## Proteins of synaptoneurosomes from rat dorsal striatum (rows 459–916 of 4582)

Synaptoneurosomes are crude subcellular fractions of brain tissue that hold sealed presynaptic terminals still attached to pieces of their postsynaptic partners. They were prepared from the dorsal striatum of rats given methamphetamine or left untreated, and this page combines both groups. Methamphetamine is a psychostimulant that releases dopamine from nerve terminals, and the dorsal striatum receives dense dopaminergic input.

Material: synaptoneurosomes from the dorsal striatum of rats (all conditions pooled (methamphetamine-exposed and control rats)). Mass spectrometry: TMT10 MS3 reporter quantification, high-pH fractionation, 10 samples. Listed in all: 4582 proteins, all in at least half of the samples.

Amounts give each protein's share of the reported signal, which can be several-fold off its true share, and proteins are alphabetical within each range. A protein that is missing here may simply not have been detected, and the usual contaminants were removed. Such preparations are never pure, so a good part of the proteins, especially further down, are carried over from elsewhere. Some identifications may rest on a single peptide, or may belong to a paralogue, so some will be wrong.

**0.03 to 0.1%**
Gene,Description,Known location
AABR07007121.1,60S ribosomal protein L7a,
Abcb7,"Iron-sulfur clusters transporter ABCB7, mitochondrial",mitochondrion
Abhd11,Abhydrolase domain containing 11,
Abr,Active breakpoint cluster region-related protein,cell projection and dendritic spine
Acot7,Cytosolic acyl coenzyme A thioester hydrolase,cytoplasm and cytosol
Acot9,Acyl-CoA thioesterase 9,
Actr2,Actin-related protein 2,cytoplasm and cytoskeleton
Adam22,ADAM metallopeptidase domain 22,
Adap1,ArfGAP with dual PH domains 1,
Adcy9,Adenylate cyclase 9,
Agap2,"Arf-GAP with GTPase, ANK repeat and PH domain-containing protein 2",cytoplasm and nucleus
Aifm1,"Apoptosis-inducing factor 1, mitochondrial",mitochondrion and cytoplasm
Ak4,"Adenylate kinase 4, mitochondrial",mitochondrion
Aldh1a1,Aldehyde dehydrogenase 1A1,cytoplasm and cytosol
Aldh1b1,"Aldehyde dehydrogenase X, mitochondrial",mitochondrion
Aldh2,"Aldehyde dehydrogenase, mitochondrial",mitochondrion
Aldh7a1,Alpha-aminoadipic semialdehyde dehydrogenase,cytoplasm and cytosol
Anln,"Anillin, actin binding protein",
Anxa11,Annexin,
Anxa3,Annexin A3,
Anxa5,Annexin A5,
Ap2s1,AP-2 complex subunit sigma,cell membrane and membrane
Ap3d1,Adaptor related protein complex 3 subunit delta 1,
Arf5,ADP-ribosylation factor 5,Golgi and cytoplasm
Arhgap1,Rho GTPase activating protein 1,
Arhgap44,Rho GTPase-activating protein 44,cell projection and dendritic spine
Arhgdia,Rho GDP-dissociation inhibitor 1,cytoplasm
Arhgef2,Rho guanine nucleotide exchange factor 2,cytoplasm and cytoskeleton
Arhgef7,Rho guanine nucleotide exchange factor 7,cell junction and focal adhesion
Arl8a,ADP-ribosylation factor like GTPase 8A,
Arpc1a,Actin-related protein 2/3 complex subunit 1A,cytoplasm and cytoskeleton
Arpc2,Actin-related protein 2/3 complex subunit 2,cytoplasm and cytoskeleton
Arpc5l,Actin-related protein 2/3 complex subunit 5-like protein,cytoplasm and cytoskeleton
Atad3a,ATPase family AAA domain-containing protein 3A,mitochondrion
Atp1b2,Sodium/potassium-transporting ATPase subunit beta-2,cell membrane
Atp5mg,"ATP synthase F(0) complex subunit g, mitochondrial",mitochondrion
Atp6v1g1,V-type proton ATPase subunit G,
Atp6v1g2,V-type proton ATPase subunit G,
Auh,"Methylglutaconyl-CoA hydratase, mitochondrial",mitochondrion
Blvrb,Biliverdin reductase B,
Bphl,Biphenyl hydrolase like,
C1ql3,Adiponectin j,
Cacna2d3,Voltage-dependent calcium channel subunit alpha-2/delta-3,membrane
Cacnb4,Voltage-dependent L-type calcium channel subunit beta-4,
Cadm2,Cell adhesion molecule 2,cell membrane and synapse
Calb1,Calbindin,
Camk2g,Calcium/calmodulin-dependent protein kinase type II subunit gamma,sarcoplasmic reticulum membrane
Canx,Calnexin,endoplasmic reticulum and mitochondrion
Cap1,Adenylyl cyclase-associated protein 1,cell membrane
Cap2,Adenylyl cyclase-associated protein 2,cell membrane
Capn5,Calpain-5,
Capza2,F-actin-capping protein subunit alpha-2,
Capzb,F-actin-capping protein subunit beta,cytoplasm and cytoskeleton
Cask,Peripheral plasma membrane protein CASK,nucleus and cytoplasm
Cck,Cholecystokinin,secreted
Cct2,T-complex protein 1 subunit beta,cytoplasm
Cct4,T-complex protein 1 subunit delta,cytoplasm and melanosome
Cct5,T-complex protein 1 subunit epsilon,cytoplasm and cytoskeleton
Cd200,OX-2 membrane glycoprotein,cell membrane
Cd59,CD59 glycoprotein,cell membrane and secreted
Cd82,CD82 antigen,cell membrane
Cds2,Phosphatidate cytidylyltransferase 2,endoplasmic reticulum
Chmp4b,Charged multivesicular body protein 4B,
Cit,Citron rho-interacting kinase,cytoplasm
Clip3,CAP-GLY domain containing linker protein 3,
Clpb,Mitochondrial disaggregase,mitochondrion
Clpp,ATP-dependent Clp protease proteolytic subunit,
Cmpk1,UMP-CMP kinase,nucleus and cytoplasm
Cnrip1,CB1 cannabinoid receptor-interacting protein 1,
Cntnap1,Contactin-associated protein 1,membrane and cell junction
Comtd1,Catechol-O-methyltransferase domain containing 1,
Cops4,COP9 signalosome complex subunit 4,cytoplasm and nucleus
Coro1a,Coronin-1A,cytoplasm and cytoskeleton
Coro1c,Coronin,
Cox7a2l,Cytochrome c oxidase subunit 7A2 like,
Cplx2,Complexin-2,cytoplasm and cytosol
Crip2,Cysteine-rich protein 2,
Cttnbp2,Cortactin-binding protein 2,cytoplasm and cell cortex
Cyld,Ubiquitin carboxyl-terminal hydrolase CYLD,cytoplasm and perinuclear region
Dctn2,Dynactin subunit 2,cytoplasm and cytoskeleton
Ddc,Aromatic-L-amino-acid decarboxylase,
Diras2,DIRAS family GTPase 2,
Dlat,"Dihydrolipoyllysine-residue acetyltransferase component of pyruvate dehydrogenase complex, mitochondrial",mitochondrion
Dpp10,Inactive dipeptidyl peptidase 10,cell membrane
Eif5a,Eukaryotic translation initiation factor 5A-1,cytoplasm and nucleus
Elavl1,ELAV-like protein 1,cytoplasm and nucleus
Enpp6,Glycerophosphocholine cholinephosphodiesterase ENPP6,cell membrane
Epha4,receptor protein-tyrosine kinase,
Etfa,"Electron transfer flavoprotein subunit alpha, mitochondrial",mitochondrion
Exoc5,Exocyst complex component 5,cytoplasm and midbody
Ezr,Ezrin,apical cell membrane and cell projection
Farp1,"FERM, ARHGEF and pleckstrin domain-containing protein 1",cell membrane and synapse
Fis1,Mitochondrial fission 1 protein,mitochondrion and peroxisome
Fundc2,FUN14 domain containing 2,
Gabrg2,Gamma-aminobutyric acid receptor subunit gamma-2,postsynaptic cell membrane and cell membrane
Gad1,Glutamate decarboxylase 1,
Ganab,Glucosidase II alpha subunit,
Gde1,Glycerophosphodiester phosphodiesterase 1,cell membrane and cytoplasmic vesicle membrane
Gfap,Glial fibrillary acidic protein,cytoplasm
Ghitm,Growth hormone-inducible transmembrane protein,mitochondrion
Gmfb,Glia maturation factor beta,
Gna13,Guanine nucleotide-binding protein subunit alpha-13,membrane and melanosome
Gnb2,Guanine nucleotide-binding protein G(I)/G(S)/G(T) subunit beta-2,cytoplasm and perinuclear region
Gnb5,Guanine nucleotide-binding protein subunit beta-5,membrane
Gng12,Guanine nucleotide-binding protein subunit gamma,
Gpd1,"Glycerol-3-phosphate dehydrogenase [NAD(+)], cytoplasmic",cytoplasm
Gphn,Gephyrin,postsynaptic cell membrane and cell membrane
Gria1,Glutamate receptor 1,cell membrane and endoplasmic reticulum
Grin2b,"Glutamate receptor ionotropic, NMDA 2B",cell membrane and postsynaptic cell membrane
Gripap1,GRIP1-associated protein 1,early endosome membrane and recycling endosome membrane
Grm3,Metabotropic glutamate receptor 3,cell membrane
Gsta3,Glutathione S-transferase alpha-3,cytoplasm
Gstm5,Glutathione S-transferase Mu 5,cytoplasm
Gstm7,Glutathione S-transferase Mu 7,cytoplasm
Gstp1,Glutathione S-transferase P,cytoplasm and mitochondrion
Gucy1a2,Guanylate cyclase soluble subunit alpha-2,cytoplasm
Gucy1b1,Guanylate cyclase soluble subunit beta-1,cytoplasm
H2ax,Histone H2A,
Hadh,"Hydroxyacyl-coenzyme A dehydrogenase, mitochondrial",mitochondrion
Hadhb,"Trifunctional enzyme subunit beta, mitochondrial",mitochondrion and endoplasmic reticulum
Hagh,"Hydroxyacylglutathione hydrolase, mitochondrial",mitochondrion and cytoplasm
Hba1,Hemoglobin subunit alpha-1/2,
Hbb,Hemoglobin subunit beta-1,
Hcn1,Potassium/sodium hyperpolarization-activated cyclic nucleotide-gated channel 1,cell membrane
Hebp1,Heme binding protein 1,
Hepacam,Hepatic and glial cell adhesion molecule,
Hpcal4,Hippocalcin-like protein 4,
Hyou1,Hypoxia up-regulated protein 1,endoplasmic reticulum
Icam5,Intercellular adhesion molecule 5,
Idh2,"Isocitrate dehydrogenase [NADP], mitochondrial",mitochondrion
Igsf8,"Immunoglobulin superfamily, member 8",
Irgq,Immunity-related GTPase Q,
Itsn1,Intersectin-1,endomembrane system and synapse
Kalrn,Kalirin,cytoplasm and cytoskeleton
Kif21a,Kinesin family member 21A,
Kif2a,Kinesin-like protein KIF2A,cytoplasm and cytoskeleton
Kpnb1,Importin subunit beta-1,cytoplasm and nucleus
Lamp5,Lysosome-associated membrane glycoprotein 5,cytoplasmic vesicle membrane and cell membrane
Lap3,Cytosol aminopeptidase,cytoplasm
LOC100362453,Serine/threonine-protein phosphatase,
LOC100910754,Septin,
Lrrc57,Leucine-rich repeat-containing protein 57,membrane
Lrrc73,Leucine-rich repeat-containing protein 73,
Map2k1,Dual specificity mitogen-activated protein kinase kinase 1,cytoplasm and cytoskeleton
Mapk1,Mitogen-activated protein kinase 1,cytoplasm and cytoskeleton
Mapre1,Microtubule-associated protein RP/EB family member 1,cytoplasm and cytoskeleton
Mapre2,Microtubule-associated protein RP/EB family member 2,cytoplasm and cytoskeleton
Mapre3,Microtubule-associated protein RP/EB family member 3,cytoplasm and cytoskeleton
Marcks,Myristoylated alanine-rich C-kinase substrate,cell membrane and cytoplasm
Mcu,Calcium uniporter protein,
Mief1,Mitochondrial dynamics protein MID51,mitochondrion
Mobp,Myelin-associated oligodendrocyte basic protein,cytoplasm and perinuclear region
Mog,Myelin-oligodendrocyte glycoprotein,membrane
Mpc1,Mitochondrial pyruvate carrier 1,mitochondrion
Mrpl12,Mitochondrial ribosomal protein L12,
Mrpl16,Large ribosomal subunit protein uL16m,mitochondrion
Mrps34,Mitochondrial ribosomal protein S34,
Msmo1,Methylsterol monooxygenase 1,endoplasmic reticulum
Mt-atp8,ATP synthase F(0) complex subunit 8,mitochondrion
Mt-nd5,NADH-ubiquinone oxidoreductase chain 5,mitochondrion
Mtch2,Mitochondrial carrier 2,
Mthfd1l,formate--tetrahydrofolate ligase,
Mtx2,Metaxin 2,
Mtx3,Metaxin,
Mydgf,Myeloid-derived growth factor,
Myl6,Myosin light polypeptide 6,
Myo6,Unconventional myosin-VI,
Nap1l4,Nucleosome assembly protein 1-like 4,nucleus and cytoplasm
Ncald,Neurocalcin-delta,
Ncs1,Neuronal calcium sensor 1,Golgi and postsynaptic density
Ndel1,Nuclear distribution protein nudE-like 1,cytoplasm and cytoskeleton
Ndufa10,"NADH dehydrogenase [ubiquinone] 1 alpha subcomplex subunit 10, mitochondrial",mitochondrion
Ndufa12,NADH dehydrogenase [ubiquinone] 1 alpha subcomplex subunit 12,
Ndufa2,NADH dehydrogenase [ubiquinone] 1 alpha subcomplex subunit 2,
Ndufab1,Acyl carrier protein,
Ndufb7,NADH dehydrogenase [ubiquinone] 1 beta subcomplex subunit 7,
Ndufs2,"NADH dehydrogenase [ubiquinone] iron-sulfur protein 2, mitochondrial",mitochondrion
Ndufs6l1,NADH dehydrogenase (ubiquinone) Fe-S protein 6,
Ndufs8,"NADH dehydrogenase [ubiquinone] iron-sulfur protein 8, mitochondrial",
Ndufv2,"NADH dehydrogenase [ubiquinone] flavoprotein 2, mitochondrial",mitochondrion
Nectin1,Nectin cell adhesion molecule 1,
Nherf1,Na(+)/H(+) exchange regulatory cofactor NHE-RF1,cytoplasm and apical cell membrane
Nipsnap1,Nipsnap homolog 1,
Nrn1,Neuritin,cell membrane and synapse
Nrxn2,Neurexin-2,presynaptic cell membrane
Ntm,Neurotrimin,cell membrane
Ntng1,Netrin G1,
Nudc,Nuclear migration protein nudC,cytoplasm and cytoskeleton
Nudt2,Bis(5'-nucleosyl)-tetraphosphatase [asymmetrical],
Numb,Protein numb homolog,cell membrane and endosome membrane
Numbl,Numb-like protein,cytoplasm
Ociad2,OCIA domain containing 2,
Ogt,UDP-N-acetylglucosamine--peptide N-acetylglucosaminyltransferase 110 kDa subunit,cytoplasm and nucleus
Osbp,Oxysterol-binding protein,
Otub1,Ubiquitin thioesterase OTUB1,cytoplasm
Oxnad1,Oxidoreductase NAD-binding domain containing 1,
Pacsin2,Protein kinase C and casein kinase substrate in neurons 2 protein,cytoplasm and cytoskeleton
Park7,Parkinson disease protein 7 homolog,cell membrane and cytoplasm
Pcp4l1,Purkinje cell protein 4-like 1,
Pdcd6ip,Programmed cell death 6-interacting protein,cytoplasm and cytosol
Pdk2,"[Pyruvate dehydrogenase (acetyl-transferring)] kinase isozyme 2, mitochondrial",mitochondrion
Pepd,Xaa-Pro dipeptidase,
Pgm1,Phosphoglucomutase-1,cytoplasm
Pip4k2b,Phosphatidylinositol 5-phosphate 4-kinase type-2 beta,endoplasmic reticulum and cell membrane
Pkp4,Plakophilin 4,
Plppr1,Phospholipid phosphatase-related protein type 1,cell membrane and cell projection
Ppif,"Peptidyl-prolyl cis-trans isomerase F, mitochondrial",mitochondrion
Ppp1ca,Serine/threonine-protein phosphatase PP1-alpha catalytic subunit,cytoplasm and nucleus
Ppp1r7,Protein phosphatase 1 regulatory subunit 7,nucleus
Ppp1r9b,Neurabin-2,cytoplasm and cytoskeleton
Ppp2cb,Serine/threonine-protein phosphatase 2A catalytic subunit beta isoform,cytoplasm and nucleus
Ppp2r2a,Serine/threonine-protein phosphatase 2A 55 kDa regulatory subunit B alpha isoform,
Ppp5c,Serine/threonine-protein phosphatase 5,nucleus and cytoplasm
Prdx2,Peroxiredoxin-2,cytoplasm
Prdx3,"Thioredoxin-dependent peroxide reductase, mitochondrial",mitochondrion and cytoplasm
Prep,Prolyl endopeptidase,cytoplasm
Prkaa1,5'-AMP-activated protein kinase catalytic subunit alpha-1,cytoplasm and nucleus
Prkca,Protein kinase C alpha type,cytoplasm and cell membrane
Prkcsh,Protein kinase C substrate 80K-H,
Prnp,Major prion protein,cell membrane and Golgi
Psmc4,26S proteasome regulatory subunit 6B,cytoplasm and nucleus
Psmd2,26S proteasome non-ATPase regulatory subunit 2,
Ptgds,Prostaglandin-H2 D-isomerase,rough endoplasmic reticulum and nucleus
Ptgfrn,Prostaglandin F2 receptor negative regulator,endoplasmic reticulum and Golgi
Ptn,Pleiotrophin,secreted
Ptpn5,Tyrosine-protein phosphatase non-receptor type 5,cytoplasm
Ptprs,Receptor-type tyrosine-protein phosphatase S,cell membrane and cell projection
Rab10,Ras-related protein Rab-10,cytoplasmic vesicle membrane and Golgi
Rab2b,"RAB2B, member RAS oncogene family",
Rab33b,"RAB33B, member RAS oncogene family",
Rab35,Ras-related protein Rab-35,cell membrane and membrane
Rab5c,"RAB5C, member RAS oncogene family",
Rab7a,Ras-related protein Rab-7a,cytoplasmic vesicle and phagosome membrane
Rcn1,Reticulocalbin 1,
Rdx,Radixin,
Rgs7,Regulator of G-protein signaling 7,cytoplasm and cytosol
Rhob,Rho-related GTP-binding protein RhoB,late endosome membrane and cell membrane
Rims1,Regulating synaptic membrane exocytosis protein 1,cell membrane and synapse
Rnh1,Ribonuclease inhibitor,cytoplasm and nucleus
Robo2,Roundabout guidance receptor 2,
Rpl13a,Large ribosomal subunit protein uL13,cytoplasm
Rpl6,Large ribosomal subunit protein eL6,cytoplasm and cytosol
Rpn2,Dolichyl-diphosphooligosaccharide--protein glycosyltransferase subunit 2,endoplasmic reticulum
Rtcb,RNA-splicing ligase RtcB homolog,nucleus and cytoplasm
Samm50,Sorting and assembly machinery component 50 homolog,mitochondrion and cytoplasm
Sbf1,SET binding factor 1,
Scai,Protein SCAI,
Scamp5,Secretory carrier-associated membrane protein 5,cell membrane and Golgi
Scn2b,Sodium channel regulatory subunit beta-2,cell membrane and cell projection
Sco1,Synthesis of cytochrome C oxidase 1,
Sec62,Translocation protein SEC62,
Selenow,Selenoprotein W,cytoplasm
Septin4,Septin-4,cytoplasm and cell projection
Septin8,Septin-8,cytoplasm and cytoskeleton
Sfxn1,Sideroflexin-1,mitochondrion
Sfxn5,Sideroflexin-5,mitochondrion
Sgtb,Small glutamine-rich tetratricopeptide repeat-containing protein beta,
Sh3gl1,Endophilin-A2,cytoplasm and early endosome membrane
Shank2,SH3 and multiple ankyrin repeat domains protein 2,apical cell membrane and cytoplasm
Shisa9,Shisa family member 9,
Shmt2,Serine hydroxymethyltransferase,
Sirpa,Tyrosine-protein phosphatase non-receptor type substrate 1,membrane
Slc16a1,Monocarboxylate transporter 1,cell membrane and basolateral cell membrane
Slc18a2,Synaptic vesicular amine transporter,cytoplasmic vesicle and secretory vesicle
Slc1a3,Excitatory amino acid transporter 1,cell membrane
Slc25a10,Mitochondrial dicarboxylate carrier,mitochondrion
Slc25a11,Mitochondrial 2-oxoglutarate/malate carrier protein,mitochondrion
Slc2a1,"Solute carrier family 2, facilitated glucose transporter member 1",cell membrane and photoreceptor inner segment
Slc32a1,Vesicular inhibitory amino acid transporter,cytoplasmic vesicle and secretory vesicle
Slc38a3,Sodium-coupled neutral amino acid transporter 3,cell membrane and basolateral cell membrane
Slc4a10,Sodium-driven chloride bicarbonate exchanger,basolateral cell membrane and apical cell membrane
Slc6a3,Sodium-dependent dopamine transporter,cell membrane and cell projection
Smpd3,Sphingomyelin phosphodiesterase 3,Golgi and cell membrane
Sntb1,"Syntrophin, beta 1",
Sparc,SPARC,secreted and extracellular space
Sptb,Spectrin beta chain,
Sptbn4,Spectrin beta chain,
Ssr4,Translocon-associated protein subunit delta,endoplasmic reticulum
Stip1,Stress-induced-phosphoprotein 1,cytoplasm and nucleus
Stmn4,Stathmin-4,Golgi and cell projection
Strip1,Striatin interacting protein 1,
Stx7,Syntaxin-7,early endosome membrane
Sumo2,Small ubiquitin-related modifier 2,nucleus and pml body
Sv2c,Synaptic vesicle glycoprotein 2C,cytoplasmic vesicle and secretory vesicle
Syne1,"Spectrin repeat containing, nuclear envelope 1",
Syngr1,Synaptogyrin-1,cytoplasmic vesicle and secretory vesicle
Syt12,Synaptotagmin-12,cytoplasmic vesicle and secretory vesicle
Tars2,"Threonine--tRNA ligase, mitochondrial",mitochondrion
Tdrkh,Tudor and KH domain containing,
Tfam,"Transcription factor A, mitochondrial",mitochondrion and nucleus
Thop1,Thimet oligopeptidase,cytoplasm
Timm10,Mitochondrial import inner membrane translocase subunit Tim10,mitochondrion
Timm9,Mitochondrial import inner membrane translocase subunit Tim9,mitochondrion
Tmed10,Transmembrane emp24 domain-containing protein 10,endoplasmic reticulum and Golgi
Tmem38a,Trimeric intracellular cation channel type A,sarcoplasmic reticulum membrane and nucleus
Tmsb4x,Thymosin beta-4,cytoplasm and cytoskeleton
Tnpo2,Transportin 2,
Tpm1,Tropomyosin alpha-1 chain,cytoplasm and cytoskeleton
Trio,Triple functional domain protein,cytoplasm and cell projection
Tubb4a,Tubulin beta chain,
Txn,Thioredoxin,nucleus and cytoplasm
Ube2m,Ubiquitin-conjugating enzyme E2M,
Ubfd1,Ubiquitin family domain containing 1,
Usp9x,ubiquitinyl hydrolase 1,
Vamp1,Vesicle-associated membrane protein 1,cytoplasmic vesicle and secretory vesicle
Vamp3,Vesicle-associated membrane protein 3,early endosome membrane and recycling endosome membrane
Vps35,Vacuolar protein sorting-associated protein 35,
Vti1a,Vesicle transport through interaction with t-SNAREs homolog 1A,membrane and cytoplasmic vesicle
Wasf1,Actin-binding protein WASF1,cytoplasm and cytoskeleton
Ykt6,Synaptobrevin homolog YKT6,cytoplasm and cytosol
Ywhaq,14-3-3 protein theta,cytoplasm
Zc2hc1a,"Zinc finger, C2HC-type containing 1A",

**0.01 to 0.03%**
Gene,Name,Known location
AABR07025010.1,"Glyceraldehyde-3-phosphate dehydrogenase, pseudogene 2",
Acp6,"Acid phosphatase 6, lysophosphatidic",
Acsbg1,Long-chain-fatty-acid--CoA ligase ACSBG1,cytoplasm and cytoplasmic vesicle
Acsf2,"Medium-chain acyl-CoA ligase ACSF2, mitochondrial",mitochondrion
Acsl1,Long-chain-fatty-acid--CoA ligase 1,mitochondrion and peroxisome
Actr1a,Alpha-centractin,cytoplasm and cytoskeleton
Ankrd46,Ankyrin repeat domain-containing protein 46,membrane
App,Amyloid-beta precursor protein,cell membrane and membrane
Atp5me,"ATP synthase F(0) complex subunit e, mitochondrial",mitochondrion
Atp5pf,"ATP synthase peripheral stalk subunit F6, mitochondrial",mitochondrion
Atp6v1f,V-type proton ATPase subunit F,cytoplasmic vesicle and secretory vesicle
Banf1,Barrier-to-autointegration factor,nucleus and chromosome
Bcas1,Breast carcinoma-amplified sequence 1 homolog,cytoplasm
Cadm3,Cell adhesion molecule 3,cell membrane and cell junction
Camk2d,Calcium/calmodulin-dependent protein kinase type II subunit delta,cell membrane and sarcolemma
Cdc42,Cell division control protein 42 homolog,cell membrane and midbody
Cetn2,Centrin 2,
Clk2,Secretory carrier-associated membrane protein,
Clybl,"Citramalyl-CoA lyase, mitochondrial",mitochondrion
Cmtm4,CKLF-like MARVEL transmembrane domain containing 4,
Cotl1,Coactosin-like protein,cytoplasm and cytoskeleton
Crk,Adapter molecule crk,cytoplasm and cell membrane
Cse1l,Exportin-2,
Ctnnd1,Catenin delta 1,
Ctsd,Cathepsin D,lysosome and melanosome
Cul3,Cullin-3,nucleus and Golgi
Cul5,Cullin-5,nucleus
Dbi,Acyl-CoA-binding protein,endoplasmic reticulum and Golgi
Ddb1,DNA damage-binding protein 1,cytoplasm and nucleus
Dlst,"Dihydrolipoyllysine-residue succinyltransferase component of 2-oxoglutarate dehydrogenase complex, mitochondrial",mitochondrion and nucleus
Dnal1,Dynein axonemal light chain 1,cytoplasm and cytoskeleton
Eea1,Early endosome antigen 1,
Elmo2,Engulfment and cell motility 2,
ENSRNOG00000067472,Peroxisomal biogenesis factor 19,
ENSRNOG00000069655,Glyceraldehyde 3-phosphate dehydrogenase NAD(P) binding domain-containing protein,
Ermp1,Endoplasmic reticulum metallopeptidase 1,endoplasmic reticulum
Etfdh,"Electron transfer flavoprotein-ubiquinone oxidoreductase, mitochondrial",mitochondrion
Etl4,Enhancer trap locus 4,
Exoc2,Exocyst complex component 2,midbody and midbody ring
Exoc8,Exocyst complex component 8,cytoplasm and perinuclear region
Fabp7,"Fatty acid-binding protein, brain",cytoplasm
Fahd1,"Oxaloacetate tautomerase FAHD1, mitochondrial",mitochondrion and cytoplasm
Fgfr2,Fibroblast growth factor receptor,
Fxyd6,FXYD domain-containing ion transport regulator 6,cell membrane
Gatd1,Glutamine amidotransferase like class 1 domain containing 1,
Gcsh,"Glycine cleavage system H protein, mitochondrial",mitochondrion
Gdpd1,Lysophospholipase D GDPD1,cytoplasm and membrane
Git1,ARF GTPase-activating protein GIT1,cytoplasm and synapse
Gla,Alpha-galactosidase,
Gna11,Guanine nucleotide-binding protein subunit alpha-11,cell membrane and cytoplasm
Gnaq,Guanine nucleotide-binding protein G(q) subunit alpha,cell membrane and Golgi
Gnb4,Guanine nucleotide-binding protein subunit beta-4,
Gpc5,Glypican 5,
Gpd1l1,Glycerol-3-phosphate dehydrogenase,
Gprin3,GPRIN family member 3,
Gsto1,Glutathione S-transferase omega-1,cytoplasm and cytosol
Hmgcl,"Hydroxymethylglutaryl-CoA lyase, mitochondrial",mitochondrion and peroxisome
Hsbp1,Heat shock factor-binding protein 1,nucleus
Iah1,Isoamyl acetate-hydrolyzing esterase 1 homolog,
Isyna1,Inositol-3-phosphate synthase 1,cytoplasm
Josd2,ubiquitinyl hydrolase 1,
Kcna2,Potassium voltage-gated channel subfamily A member 2,cell membrane and membrane
Kcnma1,Calcium-activated potassium channel subunit alpha-1,cell membrane and endoplasmic reticulum
Kctd16,Potassium channel tetramerization domain containing 16,
Kif1a,Kinesin-like protein KIF1A,cytoplasm and cytoskeleton
Lgi1,Leucine-rich glioma-inactivated protein 1,secreted and synapse
Lrrc7,Leucine-rich repeat-containing protein 7,cytoplasm and postsynaptic density
Macrod1,ADP-ribose glycohydrolase MACROD1,nucleus
Madd,MAP kinase-activating death domain protein,cell membrane and cytoplasm
Map1s,Microtubule-associated protein 1S,nucleus and cytoplasm
Map2k2,Dual specificity mitogen-activated protein kinase kinase 2,cytoplasm and membrane
Mettl7a,Methyltransferase like 7A,
Mrpl24,Large ribosomal subunit protein uL24m,mitochondrion
Mrpl54,Large ribosomal subunit protein mL54,
Mtpn,Myotrophin,cytoplasm and nucleus
Myh14,Myosin heavy chain 14,
Myo5b,Unconventional myosin-Vb,cytoplasm
Nars1,asparagine--tRNA ligase,
Nbea,Neurobeachin,
Ndufb8,"NADH dehydrogenase [ubiquinone] 1 beta subcomplex subunit 8, mitochondrial",
Ndufs4,"NADH dehydrogenase [ubiquinone] iron-sulfur protein 4, mitochondrial",mitochondrion
Nln,"Neurolysin, mitochondrial",mitochondrion and cytoplasm
Nrcam,Neuronal cell adhesion molecule,cell membrane and cell projection
Ogdhl,"2-oxoglutarate dehydrogenase-like, mitochondrial",mitochondrion
Ola1,Obg-like ATPase 1,cytoplasm and nucleus
Olfm1,Noelin,secreted and synapse
Pa2g4,Proliferation-associated protein 2G4,cytoplasm and nucleus
Pafah1b1,Platelet-activating factor acetylhydrolase IB subunit alpha,cytoplasm and cytoskeleton
Paics,Bifunctional phosphoribosylaminoimidazole carboxylase/phosphoribosylaminoimidazole succinocarboxamide synthetase,
Pcbp1,Poly(rC) binding protein 1,
Pcp4,Calmodulin regulator protein PCP4,
Pfdn6,Prefoldin subunit 6,
Pgam5,"Serine/threonine-protein phosphatase PGAM5, mitochondrial",mitochondrion
Phactr1,Phosphatase and actin regulator 1,cytoplasm and synapse
Phf24,PHD finger protein 24,
Pitpnm1,Membrane-associated phosphatidylinositol transfer protein 1,cytoplasm and Golgi
Pitrm1,Pitrilysin metalloproteinase 1,
Plppr4,Phospholipid phosphatase-related protein type 4,postsynaptic density membrane
Plxnb2,Plexin B2,
Por,NADPH--cytochrome P450 reductase,endoplasmic reticulum
Ppid,Peptidyl-prolyl cis-trans isomerase D,cytoplasm and nucleus
Ppp2r5e,Serine/threonine-protein phosphatase 2A 56 kDa regulatory subunit,
Psmb4,Proteasome subunit beta type-4,cytoplasm and nucleus
Psmd11,26S proteasome non-ATPase regulatory subunit 11,nucleus and cytoplasm
Ptms,Parathymosin,
Ptpn11,Tyrosine-protein phosphatase non-receptor type 11,cytoplasm
Rab23,"RAB23, member RAS oncogene family",
Rab3b,Ras-related protein Rab-3B,cell membrane and Golgi
Rab3d,GTP-binding protein Rab-3D,cell membrane
Rab6b,"RAB6B, member RAS oncogene family",
Rapgef4,Rap guanine nucleotide exchange factor 4,cytoplasm and membrane
Rcn2,Reticulocalbin-2,endoplasmic reticulum
Rgs19,Regulator of G-protein signaling 19,membrane
Rgs9,Regulator of G-protein signaling 9,membrane
Rogdi,Protein rogdi homolog,nucleus and presynapse
Rpl24,Large ribosomal subunit protein eL24,cytoplasm
Rplp0,Large ribosomal subunit protein uL10,nucleus and cytoplasm
Rplp1,Large ribosomal subunit protein P1,
Rpn1,Dolichyl-diphosphooligosaccharide--protein glycosyltransferase subunit 1,endoplasmic reticulum
Rps15al4,Small ribosomal subunit protein uS8,
Septin2,Septin-2,cytoplasm and cytoskeleton
Sgip1,SH3-containing GRB2-like protein 3-interacting protein 1,membrane and clathrin-coated pit
Slc25a24,Solute carrier family 25 member 24,
Slc7a14,"Solute carrier family 7, member 14",
Slk,STE20-like serine/threonine-protein kinase,cytoplasm
Snap91,Clathrin coat assembly protein AP180,cell membrane and membrane
Sncg,Gamma-synuclein,cytoplasm and perinuclear region
Sub1,Activated RNA polymerase II transcriptional coactivator p15,nucleus
Synj2bp,Synaptojanin-2-binding protein,mitochondrion
Sypl1,Synaptophysin-like 1,
Thy1,Thy-1 membrane glycoprotein,cell membrane
Timm44,Mitochondrial import inner membrane translocase subunit TIM44,mitochondrion
Tmed9,Transmembrane emp24 domain-containing protein 9,endoplasmic reticulum and Golgi
Tmem9b,"TMEM9 domain family, member B",
Tomm20,Mitochondrial import receptor subunit TOM20 homolog,mitochondrion
Tpd52,Tumor protein D52,
Tpd52l2,Tumor protein D54,
Tpp2,Tripeptidyl-peptidase 2,cytoplasm and nucleus
Tst,Thiosulfate sulfurtransferase,mitochondrion
Tubb3,Tubulin beta-3 chain,cytoplasm and cytoskeleton
Tubb5,Tubulin beta-5 chain,cytoplasm and cytoskeleton
Twf2,Twinfilin actin-binding protein 2,
Vps13c,Vacuolar protein sorting 13 homolog C,
Wdfy1,WD repeat and FYVE domain containing 1,
Wdr37,WD repeat domain 37,
Wdr44,WD repeat-containing protein 44,cytoplasm and cytosol